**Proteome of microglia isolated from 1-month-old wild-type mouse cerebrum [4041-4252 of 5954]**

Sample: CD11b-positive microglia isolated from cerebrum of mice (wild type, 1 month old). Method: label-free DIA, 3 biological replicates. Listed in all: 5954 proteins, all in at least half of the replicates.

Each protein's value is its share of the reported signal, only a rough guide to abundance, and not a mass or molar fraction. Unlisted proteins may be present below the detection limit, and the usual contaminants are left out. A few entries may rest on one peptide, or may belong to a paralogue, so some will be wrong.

| symbol | protein name | amount (ppm) |
| --- | --- | --- |
| Osbpl2 | Oxysterol-binding protein-related protein 2 | 13 |
| Ptprd | Receptor-type tyrosine-protein phosphatase delta | 13 |
| Ankib1 | Ankyrin repeat and IBR domain-containing protein 1 | 13 |
| Dtymk | Thymidylate kinase | 13 |
| Ubr1 | E3 ubiquitin-protein ligase UBR1 | 13 |
| Rcor1 | REST corepressor 1 | 13 |
| Zyg11b | Protein zyg-11 homolog B | 13 |
| Mtmr12 | Myotubularin-related protein 12 | 13 |
| Eif2d | Eukaryotic translation initiation factor 2D | 13 |
| Dcp1a | mRNA-decapping enzyme 1A | 13 |
| Scg3 | Secretogranin-3 | 13 |
| Ptcd3 | Small ribosomal subunit protein mS39 | 13 |
| Eml2 | Echinoderm microtubule-associated protein-like 2 | 13 |
| Acbd6 | Acyl-CoA-binding domain-containing protein 6 | 13 |
| Zeb2 | Zinc finger E-box-binding homeobox 2 | 13 |
| Timm22 | Mitochondrial import inner membrane translocase subunit Tim22 | 13 |
| Afg1l | AFG1-like ATPase | 13 |
| Arg1 | Arginase-1 | 13 |
| Mlycd | Malonyl-CoA decarboxylase, mitochondrial | 13 |
| Kif13a | Kinesin-like protein KIF13A | 13 |
| Hspa1b/Hspa1a | Heat shock 70 kDa protein 1B | 13 |
| Chchd4 | Mitochondrial intermembrane space import and assembly protein 40 | 13 |
| Ank3 | Ankyrin-3 | 13 |
| Nol7 | U3 small nucleolar RNA-associated protein NOL7 | 13 |
| Etnk1 | Ethanolamine kinase 1 | 13 |
| Rnf20 | E3 ubiquitin-protein ligase BRE1A | 13 |
| Agtrap | Type-1 angiotensin II receptor-associated protein | 13 |
| Nat9 | Alpha/beta-tubulin-N-acetyltransferase 9 | 13 |
| Tmem160 | Transmembrane protein 160 | 13 |
| Golt1b | Vesicle transport protein GOT1B | 13 |
| Kif1a | Kinesin-like protein KIF1A | 13 |
| Cog5 | Conserved oligomeric Golgi complex subunit 5 | 13 |
| Itsn1 | Intersectin-1 | 13 |
| Znf22 | Zinc finger protein 22 | 13 |
| Gca | Grancalcin | 13 |
| Cradd | Death domain-containing protein CRADD | 13 |
| Slc12a4 | Solute carrier family 12 member 4 | 13 |
| Tut7 | Terminal uridylyltransferase 7 | 13 |
| Bckdhb | 2-oxoisovalerate dehydrogenase subunit beta, mitochondrial | 13 |
| Retreg1 | Reticulophagy regulator 1 | 13 |
| Rpa3 | Replication protein A 14 kDa subunit | 13 |
| Acox1 | Peroxisomal acyl-coenzyme A oxidase 1 | 13 |
| Tbc1d24 | TBC1 domain family member 24 | 13 |
| Cd2bp2 | CD2 antigen cytoplasmic tail-binding protein 2 | 13 |
| Coro2a | Coronin-2A | 13 |
| Slc4a10 | Sodium-driven chloride bicarbonate exchanger | 13 |
| Nptxr | Neuronal pentraxin receptor | 13 |
| Timm8b | Mitochondrial import inner membrane translocase subunit Tim8 B | 13 |
| Dgkz | Diacylglycerol kinase zeta | 13 |
| Mea1 | Male-enhanced antigen 1 | 13 |
| Mtmr3 | Phosphatidylinositol-3,5-bisphosphate 3-phosphatase MTMR3 | 13 |
| Nol9 | Polynucleotide 5'-hydroxyl-kinase NOL9 | 13 |
| Orai2 | Protein orai-2 | 13 |
| Cwf19l2 | CWF19-like protein 2 | 13 |
| Pgap1 | GPI inositol-deacylase | 13 |
| Bloc1s3 | Biogenesis of lysosome-related organelles complex 1 subunit 3 | 13 |
| Pros1 | Vitamin K-dependent protein S | 13 |
| Traf2 | TNF receptor-associated factor 2 | 13 |
| Synpr | Synaptoporin | 13 |
| Ezr | Ezrin | 13 |
| Eef1akmt1 | EEF1A lysine methyltransferase 1 | 13 |
| Lsm1 | U6 snRNA-associated Sm-like protein LSm1 | 13 |
| Surf1 | Surfeit locus protein 1 | 13 |
| Rab24 | Ras-related protein Rab-24 | 13 |
| COA4 | Cytochrome c oxidase assembly factor 4 homolog, mitochondrial | 13 |
| Tbrg4 | FAST kinase domain-containing protein 4 | 13 |
| Eif2b1 | Translation initiation factor eIF2B subunit alpha | 13 |
| Tmem87a | Transmembrane protein 87A | 13 |
| Kdm2b | Lysine-specific demethylase 2B | 13 |
| Selenoi | Ethanolaminephosphotransferase 1 | 13 |
| Ralgps2 | Ras-specific guanine nucleotide-releasing factor RalGPS2 | 13 |
| Dusp22 | Dual specificity protein phosphatase 22 | 13 |
| Kcna2 | Potassium voltage-gated channel subfamily A member 2 | 13 |
| Elmo2 | Engulfment and cell motility protein 2 | 13 |
| Cdk9 | Cyclin-dependent kinase 9 | 13 |
| Nfkbia | NF-kappa-B inhibitor alpha | 13 |
| Tmem126a | Transmembrane protein 126A | 13 |
| Lars2 | Probable leucine--tRNA ligase, mitochondrial | 13 |
| Slc35a3 | UDP-N-acetylglucosamine transporter | 13 |
| Pcmtd1 | Protein-L-isoaspartate O-methyltransferase domain-containing protein 1 | 13 |
| Ccdc127 | Coiled-coil domain-containing protein 127 | 13 |
| Kif3a | Kinesin-like protein KIF3A | 13 |
| Zc3h18 | Zinc finger CCCH domain-containing protein 18 | 13 |
| Mrpl40 | Large ribosomal subunit protein mL40 | 13 |
| Alg11 | GDP-Man:Man(3)GlcNAc(2)-PP-Dol alpha-1,2-mannosyltransferase | 13 |
| Nemp1 | Nuclear envelope integral membrane protein 1 | 13 |
| Gap43 | Neuromodulin | 13 |
| Pex5 | Peroxisomal targeting signal 1 receptor | 13 |
| Dmxl1 | DmX-like protein 1 | 13 |
| Ints14 | Integrator complex subunit 14 | 13 |
| Rmnd5a | E3 ubiquitin-protein ligase RMND5A | 13 |
| Sumf2 | Inactive C-alpha-formylglycine-generating enzyme 2 | 12 |
| Trip10 | Cdc42-interacting protein 4 | 12 |
| Mrps11 | Small ribosomal subunit protein uS11m | 12 |
| Ggact | Gamma-glutamylaminecyclotransferase | 12 |
| Itpripl1 | Inositol 1,4,5-trisphosphate receptor-interacting protein-like 1 | 12 |
| Slc30a1 | Proton-coupled zinc antiporter SLC30A1 | 12 |
| Mrpl19 | Large ribosomal subunit protein bL19m | 12 |
| Ythdf2 | YTH domain-containing family protein 2 | 12 |
| Polr2g | DNA-directed RNA polymerase II subunit RPB7 | 12 |
| Pdpr | Pyruvate dehydrogenase phosphatase regulatory subunit, mitochondrial | 12 |
| Mrpl58 | Large ribosomal subunit protein mL62 | 12 |
| Zzef1 | Zinc finger ZZ-type and EF-hand domain-containing protein 1 | 12 |
| Ap5z1 | AP-5 complex subunit zeta-1 | 12 |
| Clcn4 | H(+)/Cl(-) exchange transporter 4 | 12 |
| Scg2 | Secretogranin-2 | 12 |
| Pde2a | cGMP-dependent 3',5'-cyclic phosphodiesterase | 12 |
| Ylpm1 | YLP motif-containing protein 1 | 12 |
| Dip2a | Disco-interacting protein 2 homolog A | 12 |
| Parp12 | Protein mono-ADP-ribosyltransferase PARP12 | 12 |
| Lag3 | Lymphocyte activation gene 3 protein | 12 |
| Frg1 | Protein FRG1 | 12 |
| Supt16h | FACT complex subunit SPT16 | 12 |
| Scyl1 | N-terminal kinase-like protein | 12 |
| Ca4 | Carbonic anhydrase 4 | 12 |
| Cnpy4 | Protein canopy homolog 4 | 12 |
| Ep400 | E1A-binding protein p400 | 12 |
| Ubac1 | Ubiquitin-associated domain-containing protein 1 | 12 |
| Cdc26 | Anaphase-promoting complex subunit CDC26 | 12 |
| Fam234b | Protein FAM234B | 12 |
| Mrps34 | Small ribosomal subunit protein mS34 | 12 |
| Phyhipl | Phytanoyl-CoA hydroxylase-interacting protein-like | 12 |
| Tmtc3 | Protein O-mannosyl-transferase TMTC3 | 12 |
| Wars2 | Tryptophan--tRNA ligase, mitochondrial | 12 |
| Cln8 | Protein CLN8 | 12 |
| Pnkd | Probable thioesterase PNKD | 12 |
| Rbm10 | RNA-binding protein 10 | 12 |
| Ecd | Protein ecdysoneless homolog | 12 |
| Impdh1 | Inosine-5'-monophosphate dehydrogenase 1 | 12 |
| Mt3 | Metallothionein-3 | 12 |
| Slc7a6os | Probable RNA polymerase II nuclear localization protein SLC7A6OS | 12 |
| Map2k3 | Dual specificity mitogen-activated protein kinase kinase 3 | 12 |
| Abhd6 | Monoacylglycerol lipase ABHD6 | 12 |
| Gde1 | Glycerophosphodiester phosphodiesterase 1 | 12 |
| Ahctf1 | Protein ELYS | 12 |
| Crbn | Protein cereblon | 12 |
| Pgs1 | CDP-diacylglycerol--glycerol-3-phosphate 3-phosphatidyltransferase, mitochondrial | 12 |
| Rasal1 | RasGAP-activating-like protein 1 | 12 |
| Acaca | Acetyl-CoA carboxylase 1 | 12 |
| Rhbdd1 | Rhomboid-related protein 4 | 12 |
| Slc16a10 | Monocarboxylate transporter 10 | 12 |
| Sipa1l1 | Signal-induced proliferation-associated 1-like protein 1 | 12 |
| Trp53i11 | Tumor protein p53-inducible protein 11 | 12 |
| Clstn3 | Calsyntenin-3 | 12 |
| Nptx1 | Neuronal pentraxin-1 | 12 |
| Plpp3 | Phospholipid phosphatase 3 | 12 |
| Evi2b | Protein EVI2B | 12 |
| Srcin1 | SRC kinase signaling inhibitor 1 | 12 |
| Prodh | Proline dehydrogenase 1, mitochondrial | 12 |
| Pfkp | ATP-dependent 6-phosphofructokinase, platelet type | 12 |
| Xrn1 | 5'-3' exoribonuclease 1 | 12 |
| Hexim1 | Protein HEXIM1 | 12 |
| Chchd6 | MICOS complex subunit Mic25 | 12 |
| Supv3l1 | ATP-dependent RNA helicase SUPV3L1, mitochondrial | 12 |
| Rbbp6 | E3 ubiquitin-protein ligase RBBP6 | 12 |
| Dnajc10 | DnaJ homolog subfamily C member 10 | 12 |
| Mrfap1 | MORF4 family-associated protein 1 | 12 |
| Ndufaf4 | NADH dehydrogenase [ubiquinone] 1 alpha subcomplex assembly factor 4 | 12 |
| Mmab | Corrinoid adenosyltransferase MMAB | 12 |
| Ear2 | Eosinophil cationic protein 2 | 12 |
| Mobp | Myelin-associated oligodendrocyte basic protein | 12 |
| Brd3 | Bromodomain-containing protein 3 | 12 |
| Cwc15 | Spliceosome-associated protein CWC15 homolog | 12 |
| Ube2g1 | Ubiquitin-conjugating enzyme E2 G1 | 12 |
| Gnpnat1 | Glucosamine 6-phosphate N-acetyltransferase | 12 |
| Ldaf1 | Lipid droplet assembly factor 1 | 12 |
| Sgk3 | Serine/threonine-protein kinase Sgk3 | 12 |
| Ap3s2 | AP-3 complex subunit sigma-2 | 12 |
| Tvp23b | Golgi apparatus membrane protein TVP23 homolog B | 12 |
| Ttyh3 | Protein tweety homolog 3 | 12 |
| Gatad2a | Transcriptional repressor p66 alpha | 12 |
| Cd38 | ADP-ribosyl cyclase/cyclic ADP-ribose hydrolase 1 | 12 |
| Tapt1 | Transmembrane anterior posterior transformation protein 1 | 12 |
| Bnip3l | BCL2/adenovirus E1B 19 kDa protein-interacting protein 3-like | 12 |
| Trim32 | E3 ubiquitin-protein ligase TRIM32 | 12 |
| Lamtor5 | Ragulator complex protein LAMTOR5 | 12 |
| Cux1 | Homeobox protein cut-like 1 | 12 |
| Tpst2 | Protein-tyrosine sulfotransferase 2 | 12 |
| Lclat1 | Lysocardiolipin acyltransferase 1 | 12 |
| Agmo | Alkylglycerol monooxygenase | 12 |
| Dtnbp1 | Dysbindin | 12 |
| Mettl16 | RNA N(6)-adenosine-methyltransferase METTL16 | 12 |
| Tyw3 | tRNA wybutosine-synthesizing protein 3 homolog | 12 |
| Rps29 | Small ribosomal subunit protein uS14 | 12 |
| Tmem135 | Transmembrane protein 135 | 12 |
| Mrpl46 | Large ribosomal subunit protein mL46 | 12 |
| Zfand2b | AN1-type zinc finger protein 2B | 12 |
| Hdac3 | Histone deacetylase 3 | 12 |
| Ss18 | Protein SSXT | 12 |
| Ccdc9 | Coiled-coil domain-containing protein 9 | 12 |
| Kgd4 | Alpha-ketoglutarate dehydrogenase component 4 | 12 |
| Rin2 | Ras and Rab interactor 2 | 12 |
| Kcnab2 | Voltage-gated potassium channel subunit beta-2 | 12 |
| Fxyd7 | FXYD domain-containing ion transport regulator 7 | 12 |
| Kyat1 | Kynurenine--oxoglutarate transaminase 1 | 12 |
| Slc23a2 | Solute carrier family 23 member 2 | 12 |
| Rtf1 | RNA polymerase-associated protein RTF1 homolog | 12 |
| Rpp30 | Ribonuclease P protein subunit p30 | 12 |
| Hps1 | BLOC-3 complex member HPS1 | 12 |
| Dennd4b | DENN domain-containing protein 4B | 12 |
| Nubpl | Iron-sulfur cluster transfer protein NUBPL | 11 |
| Dhrs3 | Short-chain dehydrogenase/reductase 3 | 11 |
| Ypel5 | Protein yippee-like 5 | 11 |
| Dars2 | Aspartate--tRNA ligase, mitochondrial | 11 |
| Aldh1b1 | Aldehyde dehydrogenase X, mitochondrial | 11 |
| Fahd1 | Oxaloacetate tautomerase FAHD1, mitochondrial | 11 |
| Cpne2 | Copine-2 | 11 |
| H2bc26/H2bu2 | Histone H2B type 3-B | 11 |
| Kat7 | Histone acetyltransferase KAT7 | 11 |
| Hmgb3 | High mobility group protein B3 | 11 |
| Ralgapb | Ral GTPase-activating protein subunit beta | 11 |
| Flot2 | Flotillin-2 | 11 |